PF3D7_1441300 (Serine/threonine protein kinase, putative) in Plasmodium falciparum [Q8IL57]

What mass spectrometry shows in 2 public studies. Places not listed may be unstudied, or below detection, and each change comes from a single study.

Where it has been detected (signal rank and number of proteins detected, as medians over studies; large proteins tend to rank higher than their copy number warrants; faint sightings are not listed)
- gametocytes: #1900 of 4300 (1 study)

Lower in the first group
- GD1 knockout vs wild type, day 3 [Plasmodium falciparum gametocytes in cultured human red blood cells]: 2.1-fold (n=5)
- GD1 knockout vs wild type, day 5 [Plasmodium falciparum gametocytes in cultured human red blood cells]: 1.8-fold (n=5)

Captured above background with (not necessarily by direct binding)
- PhIL1-BirA-GFP with biotin vs wild-type 3D7 with biotin [streptavidin pull-downs from Plasmodium falciparum PfPhIL1-BirA-GFP blood-stage parasites vs streptavidin pull-downs from Plasmodium falciparum 3D7 blood-stage parasites]: 6.4-fold (n=2)